Title: Protein abundance in wild-type human HAP1 cells (1 to 235 of 7057)

HAP1 is a near-haploid human cell line derived from the chronic myeloid leukaemia line KBM-7, widely used for gene knockouts. These wild-type cells were the parental controls in a study of the N-terminal acetyltransferase B (NatB) complex, which is made of the catalytic subunit NAA20 and the auxiliary subunit NAA25. Whole cells were lysed in SDS, so nuclear, cytoplasmic and membrane proteins are all represented.

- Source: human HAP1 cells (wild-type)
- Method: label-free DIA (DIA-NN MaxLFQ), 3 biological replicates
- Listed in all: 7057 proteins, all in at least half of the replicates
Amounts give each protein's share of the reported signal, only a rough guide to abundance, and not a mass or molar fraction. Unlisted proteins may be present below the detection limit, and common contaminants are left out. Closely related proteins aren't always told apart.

Symbol	Accession	Name	Abundance (%)
H2AX/H2AC21	P16104	Histone H2AX	7.6
H4C1	P62805	Histone H4	5.2
H2BC12L	P57053	Histone H2B type F-S	3.4
ACTB/ACTG1	P60709	Actin, cytoplasmic 1	2.1
TUBA1C	Q9BQE3	Tubulin alpha-1C chain	1.6
H3-3A	P84243	Histone H3.3	0.85
HSPD1	P10809	60 kDa heat shock protein, mitochondrial	0.82
RPS27A/UBA52	P62979	Ubiquitin-ribosomal protein eS31 fusion protein	0.75
H1-4/H1-3/H1-2	P10412	Histone H1.4	0.7
GAPDH	P04406	Glyceraldehyde-3-phosphate dehydrogenase	0.64
ATP5F1A	P25705	ATP synthase F(1) complex subunit alpha, mitochondrial	0.62
HNRNPA2B1	P22626	Heterogeneous nuclear ribonucleoproteins A2/B1	0.58
HSP90B1	P14625	Endoplasmin	0.55
VIM	P08670	Vimentin	0.48
HSPE1	P61604	10 kDa heat shock protein, mitochondrial	0.45
SRSF3	P84103	Serine/arginine-rich splicing factor 3	0.42
HSPA9	P38646	Stress-70 protein, mitochondrial	0.41
NPM1	P06748	Nucleophosmin	0.39
HNRNPD	Q14103	Heterogeneous nuclear ribonucleoprotein D0	0.39
H2AC20/H2AC18	Q16777	Histone H2A type 2-C	0.39
H2BC17/H2BC3/H2BC21/…	P23527	Histone H2B type 1-O	0.37
PPIB	P23284	Peptidyl-prolyl cis-trans isomerase B	0.36
HSP90AB1	P08238	Heat shock protein HSP 90-beta	0.34
SLC25A3	Q00325	Solute carrier family 25 member 3	0.33
HNRNPC	P07910	Heterogeneous nuclear ribonucleoproteins C1/C2	0.33
NCL	P19338	Nucleolin	0.33
HSPA8	P11142	Heat shock cognate 71 kDa protein	0.32
HSPA5	P11021	Endoplasmic reticulum chaperone BiP	0.31
HNRNPH1	P31943	Heterogeneous nuclear ribonucleoprotein H	0.31
MDH2	P40926	Malate dehydrogenase, mitochondrial	0.29
HNRNPK	P61978	Heterogeneous nuclear ribonucleoprotein K	0.29
KPNA2	P52292	Importin subunit alpha-1	0.28
RPL27A	P46776	Large ribosomal subunit protein uL15	0.28
HNRNPA1	P09651	Heterogeneous nuclear ribonucleoprotein A1	0.28
HNRNPU	Q00839	Heterogeneous nuclear ribonucleoprotein U	0.28
TUBB	P07437	Tubulin beta chain	0.26
RPL13	P26373	Large ribosomal subunit protein eL13	0.26
H2AC4/H2AC25	P04908	Histone H2A type 1-B/E	0.25
DPYSL5	Q9BPU6	Dihydropyrimidinase-related protein 5	0.25
TRAP1	Q12931	Heat shock protein 75 kDa, mitochondrial	0.25
ATP5F1B	P06576	ATP synthase F(1) complex subunit beta, mitochondrial	0.25
PDIA3	P30101	Protein disulfide-isomerase A3	0.25
TUBA4A/TUBA1C	P68366	Tubulin alpha-4A chain	0.24
HNRNPM	P52272	Heterogeneous nuclear ribonucleoprotein M	0.24
RBM3	P98179	RNA-binding protein 3	0.23
CANX	P27824	Calnexin	0.22
RPSA	P08865	Small ribosomal subunit protein uS2	0.22
SRSF7	Q16629	Serine/arginine-rich splicing factor 7	0.22
CALR	P27797	Calreticulin	0.22
SNRPE	P62304	Small nuclear ribonucleoprotein E	0.21
PRDX3	P30048	Thioredoxin-dependent peroxide reductase, mitochondrial	0.21
RPL18	Q07020	Large ribosomal subunit protein eL18	0.21
ENO1	P06733	Alpha-enolase	0.21
NONO	Q15233	Non-POU domain-containing octamer-binding protein	0.21
RPS18	P62269	Small ribosomal subunit protein uS13	0.2
RPL14	P50914	Large ribosomal subunit protein eL14	0.2
ILF3	Q12906	Interleukin enhancer-binding factor 3	0.2
HSPA6	P17066	Heat shock 70 kDa protein 6	0.19
HSPB1	P04792	Heat shock protein beta-1	0.19
RPS25	P62851	Small ribosomal subunit protein eS25	0.18
EEF2	P13639	Elongation factor 2	0.18
TUBAL3/TUBA4A/TUBA1C	A6NHL2	Tubulin alpha chain-like 3	0.17
TPI1	P60174	Triosephosphate isomerase	0.17
FBL	P22087	rRNA 2'-O-methyltransferase fibrillarin	0.17
TUFM	P49411	Elongation factor Tu, mitochondrial	0.17
RPS4X	P62701	Small ribosomal subunit protein eS4, X isoform	0.17
RPL27	P61353	Large ribosomal subunit protein eL27	0.17
RPL17	P18621	Large ribosomal subunit protein uL22	0.17
PCBP3/PCBP1/PCBP2	P57721	Poly(rC)-binding protein 3	0.16
GANAB	Q14697	Neutral alpha-glucosidase AB	0.16
RPL26/RPL26L1	P61254	Large ribosomal subunit protein uL24	0.16
FLNA	P21333	Filamin-A	0.16
ILF2	Q12905	Interleukin enhancer-binding factor 2	0.15
RPS14	P62263	Small ribosomal subunit protein uS11	0.15
PKM	P14618	Pyruvate kinase PKM	0.15
RPL11	P62913	Large ribosomal subunit protein uL5	0.15
SFPQ	P23246	Splicing factor, proline- and glutamine-rich	0.15
VDAC2	P45880	Non-selective voltage-gated ion channel VDAC2	0.15
CS	O75390	Citrate synthase, mitochondrial	0.15
GOT2	P00505	Aspartate aminotransferase, mitochondrial	0.15
TMPO	P42166	Lamina-associated polypeptide 2, isoform alpha	0.14
RPL22	P35268	Large ribosomal subunit protein eL22	0.14
RPS3	P23396	Small ribosomal subunit protein uS3	0.14
EEF1G	P26641	Elongation factor 1-gamma	0.14
HNRNPL	P14866	Heterogeneous nuclear ribonucleoprotein L	0.14
PGAM1	P18669	Phosphoglycerate mutase 1	0.14
HNRNPA3	P51991	Heterogeneous nuclear ribonucleoprotein A3	0.14
ALDOA	P04075	Fructose-bisphosphate aldolase A	0.14
LDHB	P07195	L-lactate dehydrogenase B chain	0.14
ANXA2P2/ANXA2	A6NMY6	Putative annexin A2-like protein	0.14
RPL7	P18124	Large ribosomal subunit protein uL30	0.13
TFRC	P02786	Transferrin receptor protein 1	0.13
TCP1	P17987	T-complex protein 1 subunit alpha	0.13
RPL8	P62917	Large ribosomal subunit protein uL2	0.13
BSG	P35613	Basigin	0.13
CKB	P12277	Creatine kinase B-type	0.13
ANXA2	P07355	Annexin A2	0.13
PDIA6	Q15084	Protein disulfide-isomerase A6	0.13
RPL36	Q9Y3U8	Large ribosomal subunit protein eL36	0.13
PHB1	P35232	Prohibitin 1	0.13
PRDX1	Q06830	Peroxiredoxin-1	0.13
EEF1A1/EEF1A1P5	P68104	Elongation factor 1-alpha 1	0.12
RPL4	P36578	Large ribosomal subunit protein uL4	0.12
COX4I1	P13073	Cytochrome c oxidase subunit 4 isoform 1, mitochondrial	0.12
SYNCRIP	O60506	Heterogeneous nuclear ribonucleoprotein Q	0.12
RPS15A	P62244	Small ribosomal subunit protein uS8	0.12
YWHAE	P62258	14-3-3 protein epsilon	0.12
SRSF1	Q07955	Serine/arginine-rich splicing factor 1	0.12
CCT2	P78371	T-complex protein 1 subunit beta	0.12
PPIA	P62937	Peptidyl-prolyl cis-trans isomerase A	0.12
CCT4	P50991	T-complex protein 1 subunit delta	0.12
PHB2	Q99623	Prohibitin-2	0.11
RPS5	P46782	Small ribosomal subunit protein uS7	0.11
RPS13	P62277	Small ribosomal subunit protein uS15	0.11
VDAC1	P21796	Non-selective voltage-gated ion channel VDAC1	0.11
SNRNP70	P08621	U1 small nuclear ribonucleoprotein 70 kDa	0.11
DDX5	P17844	Probable ATP-dependent RNA helicase DDX5	0.11
NME1/NME2	P15531	Nucleoside diphosphate kinase A	0.11
RPS16	P62249	Small ribosomal subunit protein uS9	0.11
RAN	P62826	GTP-binding nuclear protein Ran	0.11
DDX21	Q9NR30	Nucleolar RNA helicase 2	0.11
FASN	P49327	Fatty acid synthase	0.11
PGK1	P00558	Phosphoglycerate kinase 1	0.11
RPL30	P62888	Large ribosomal subunit protein eL30	0.11
HSD17B10	Q99714	3-hydroxyacyl-CoA dehydrogenase type-2	0.1
NOLC1	Q14978	Nucleolar and coiled-body phosphoprotein 1	0.1
RPL31	P62899	Large ribosomal subunit protein eL31	0.1
DHX9	Q08211	ATP-dependent RNA helicase A	0.1
YWHAZ	P63104	14-3-3 protein zeta/delta	0.1
LMNB1	P20700	Lamin-B1	0.1
PABPC1	P11940	Polyadenylate-binding protein 1	0.1
FUS	P35637	RNA-binding protein FUS	0.1
RPS8	P62241	Small ribosomal subunit protein eS8	0.1
PFN1	P07737	Profilin-1	0.1
RPS9	P46781	Small ribosomal subunit protein uS4	0.098
RPL12	P30050	Large ribosomal subunit protein uL11	0.098
H2AC21	Q8IUE6	Histone H2A type 2-B	0.098
CCT3	P49368	T-complex protein 1 subunit gamma	0.097
RPS12	P25398	Small ribosomal subunit protein eS12	0.097
ELAVL1	Q15717	ELAV-like protein 1	0.096
VCP	P55072	Transitional endoplasmic reticulum ATPase	0.095
SNRPD3	P62318	Small nuclear ribonucleoprotein Sm D3	0.095
AHNAK	Q09666	Neuroblast differentiation-associated protein AHNAK	0.093
LDHA	P00338	L-lactate dehydrogenase A chain	0.093
RACK1	P63244	Small ribosomal subunit protein RACK1	0.091
HSP90AA1	P07900	Heat shock protein HSP 90-alpha	0.091
TUBB2A/TUBB2B	Q13885	Tubulin beta-2A chain	0.091
CLTC	Q00610	Clathrin heavy chain 1	0.091
RPS2	P15880	Small ribosomal subunit protein uS5	0.091
RPN1	P04843	Dolichyl-diphosphooligosaccharide--protein glycosyltransferase subunit 1	0.09
RPL24	P83731	Large ribosomal subunit protein eL24	0.09
CCT7	Q99832	T-complex protein 1 subunit eta	0.089
CFL1	P23528	Cofilin-1	0.089
RPL23A	P62750	Large ribosomal subunit protein uL23	0.088
DDX3X	O00571	ATP-dependent RNA helicase DDX3X	0.087
RPS3A	P61247	Small ribosomal subunit protein eS1	0.087
P4HB	P07237	Protein disulfide-isomerase	0.086
XPNPEP3	Q9NQH7	Xaa-Pro aminopeptidase 3	0.086
H3-7	Q5TEC6	Histone H3-7	0.086
LRPPRC	P42704	Leucine-rich PPR motif-containing protein, mitochondrial	0.086
PTGES3	Q15185	Prostaglandin E synthase 3	0.085
ATP5MG	O75964	ATP synthase F(0) complex subunit g, mitochondrial	0.085
SLC25A5	P05141	ADP/ATP translocase 2	0.085
PTBP1	P26599	Polypyrimidine tract-binding protein 1	0.084
RPS24	P62847	Small ribosomal subunit protein eS24	0.084
EWSR1	Q01844	RNA-binding protein EWS	0.083
PEBP1	P30086	Phosphatidylethanolamine-binding protein 1	0.083
RPL7A	P62424	Large ribosomal subunit protein eL8	0.083
HNRNPR	O43390	Heterogeneous nuclear ribonucleoprotein R	0.083
LRRC59	Q96AG4	Leucine-rich repeat-containing protein 59	0.083
PRDX4	Q13162	Peroxiredoxin-4	0.083
CCT8	P50990	T-complex protein 1 subunit theta	0.082
CDK11B/CDK11A	P21127	Cyclin-dependent kinase 11B	0.082
SRRM2	Q9UQ35	Serine/arginine repetitive matrix protein 2	0.082
SRSF9	Q13242	Serine/arginine-rich splicing factor 9	0.082
RTN4	Q9NQC3	Reticulon-4	0.081
RNPS1	Q15287	RNA-binding protein with serine-rich domain 1	0.081
CCT6A	P40227	T-complex protein 1 subunit zeta	0.081
RAB7A	P51149	Ras-related protein Rab-7a	0.081
RPS6	P62753	Small ribosomal subunit protein eS6	0.08
AHCY	P23526	Adenosylhomocysteinase	0.08
GSTP1	P09211	Glutathione S-transferase P	0.08
SF3B3	Q15393	Splicing factor 3B subunit 3	0.08
ACAT1	P24752	Acetyl-CoA acetyltransferase, mitochondrial	0.079
SERPINH1	P50454	Serpin H1	0.078
RPL36A/RPL36AL	P83881	Large ribosomal subunit protein eL42	0.078
RPS20	P60866	Small ribosomal subunit protein uS10	0.077
RPL3	P39023	Large ribosomal subunit protein uL3	0.077
SNRPB	P14678	Small nuclear ribonucleoprotein-associated proteins B and B'	0.076
EEF1D	P29692	Elongation factor 1-delta	0.075
KHSRP	Q92945	Far upstream element-binding protein 2	0.075
SHMT2	P34897	Serine hydroxymethyltransferase, mitochondrial	0.075
RPS19	P39019	Small ribosomal subunit protein eS19	0.074
MIF	P14174	Macrophage migration inhibitory factor	0.074
RPS21	P63220	Small ribosomal subunit protein eS21	0.074
MT-CO2	P00403	Cytochrome c oxidase subunit 2	0.074
RPLP0	P05388	Large ribosomal subunit protein uL10	0.073
RPS7	P62081	Small ribosomal subunit protein eS7	0.073
ATP5PO	P48047	ATP synthase peripheral stalk subunit OSCP, mitochondrial	0.073
RPL19	P84098	Large ribosomal subunit protein eL19	0.072
PRDX6	P30041	Peroxiredoxin-6	0.072
RBMX/RBMXL1	P38159	RNA-binding motif protein, X chromosome	0.071
ERP29	P30040	Endoplasmic reticulum resident protein 29	0.071
PCBP1	Q15365	Poly(rC)-binding protein 1	0.07
STIP1	P31948	Stress-induced-phosphoprotein 1	0.07
SLC3A2	P08195	Amino acid transporter heavy chain SLC3A2	0.069
EIF4A1	P60842	Eukaryotic initiation factor 4A-I	0.069
PABPN1	Q86U42	Polyadenylate-binding protein 2	0.069
H2AZ1/H2AZ2	P0C0S5	Histone H2A.Z	0.069
HADHA	P40939	Trifunctional enzyme subunit alpha, mitochondrial	0.069
KPNB1	Q14974	Importin subunit beta-1	0.068
TUBB4B	P68371	Tubulin beta-4B chain	0.068
MKI67	P46013	Proliferation marker protein Ki-67	0.067
MACROH2A1	O75367	Core histone macro-H2A.1	0.067
RPL13A	P40429	Large ribosomal subunit protein uL13	0.067
DDOST	P39656	Dolichyl-diphosphooligosaccharide--protein glycosyltransferase 48 kDa subunit	0.067
FAU	P62861	Ubiquitin-like FUBI-ribosomal protein eS30 fusion protein	0.067
ALYREF	Q86V81	THO complex subunit 4	0.066
RBBP4/RBBP7	Q09028	Histone-binding protein RBBP4	0.066
RAP1A	P62834	Ras-related protein Rap-1A	0.066
TMEM33	P57088	Transmembrane protein 33	0.066
RPL9	P32969	Large ribosomal subunit protein uL6	0.066
RPS11	P62280	Small ribosomal subunit protein uS17	0.065
FUBP1	Q96AE4	Far upstream element-binding protein 1	0.065
H1-10	Q92522	Histone H1.10	0.065
HNRNPA0	Q13151	Heterogeneous nuclear ribonucleoprotein A0	0.065
RPS28	P62857	Small ribosomal subunit protein eS28	0.065
PRKCSH	P14314	Glucosidase 2 subunit beta	0.064
TOP2A	P11388	DNA topoisomerase 2-alpha	0.064
TRIM28	Q13263	Transcription intermediary factor 1-beta	0.063
SND1	Q7KZF4	Staphylococcal nuclease domain-containing protein 1	0.063
DHX15	O43143	ATP-dependent RNA helicase DHX15	0.063
PLOD1	Q02809	Procollagen-lysine,2-oxoglutarate 5-dioxygenase 1	0.062
RPL23	P62829	Large ribosomal subunit protein uL14	0.062
UBA1	P22314	Ubiquitin-like modifier-activating enzyme 1	0.062

The most abundant proteins are core histones, cytoplasmic actin and tubulin, with heat-shock chaperones, heterogeneous nuclear ribonucleoproteins and ribosomal proteins close behind, as expected for a rapidly dividing cell line. Mitochondrial chaperones (HSPD1, HSPE1, HSPA9, TRAP1) and ER chaperones (HSP90B1, HSPA5, PDIA3, calreticulin, calnexin) also rank highly. Histone variants share most of their peptides, so the assignment of signal to particular variants such as H2AX or H2B type F-S is uncertain.